**Streptomyces coelicolor SCO3958 (ABC transporter ATP-binding protein)**

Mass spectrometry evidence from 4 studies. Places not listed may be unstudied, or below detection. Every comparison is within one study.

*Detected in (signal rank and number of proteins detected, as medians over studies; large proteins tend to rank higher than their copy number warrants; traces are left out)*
- cultured cells	#740 of 1900 (4 studies, 230 to 1200)

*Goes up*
- mycelium of Streptomyces coelicolor M145 from batch fermentations | 41 h vs 29 h after inoculation (after vs before phosphate depletion) | 1.9-fold (n=3)
- mycelium of Streptomyces coelicolor M1152 from batch fermentations | 65 h vs 33 h after inoculation (after vs before phosphate depletion) | 2.1-fold (n=3)